**Gallus gallus HNMT – Histamine N-methyltransferase**

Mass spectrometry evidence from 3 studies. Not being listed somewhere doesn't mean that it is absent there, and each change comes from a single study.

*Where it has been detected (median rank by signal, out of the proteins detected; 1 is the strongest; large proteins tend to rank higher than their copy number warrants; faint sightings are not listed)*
- liver; rank 300 of 5300 (1 study)
- blood plasma; rank 430 of 660 (1 study)
- bursa of Fabricius (Gallus gallus with Reticuloendotheliosis virus); rank 2400 of 5600 (1 study)

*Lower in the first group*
- blood plasma of Ross 308 broiler chickens; resilient vs susceptible birds, 48 h after H7N1 HPAIV infection: quantified only in susceptible 48 h (n=2)